Gallus gallus SEC24D (Uncharacterized protein)

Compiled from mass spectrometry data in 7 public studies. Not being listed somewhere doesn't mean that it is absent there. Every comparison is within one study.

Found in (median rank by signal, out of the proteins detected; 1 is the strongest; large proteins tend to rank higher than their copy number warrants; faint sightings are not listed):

• embryonic fibroblasts: no. 380 of 2300 (1 study)
• liver: no. 1200 of 5300 (1 study)
• chondrogenic micromass culture: no. 2000 of 5900 (1 study)
• bursa of Fabricius (Gallus gallus with Reticuloendotheliosis virus): no. 2100 of 5600 (1 study)
• DT40 cells: no. 2400 of 5100 (2 studies, 1400 to 3300)

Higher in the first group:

• chondrogenic micromass cultures from chicken embryonic limb bud chondroprogenitor cells | day 15 vs day 1 of chondrogenic culture | 1.9-fold (n=3)
• chondrogenic micromass cultures from chicken embryonic limb bud chondroprogenitor cells | day 6 vs day 1 of chondrogenic culture | 2.9-fold (n=3)

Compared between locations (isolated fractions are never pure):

• Gallus gallus embryo cells | migrasomes (collagen) vs cell body | 1.7-fold higher (n=3)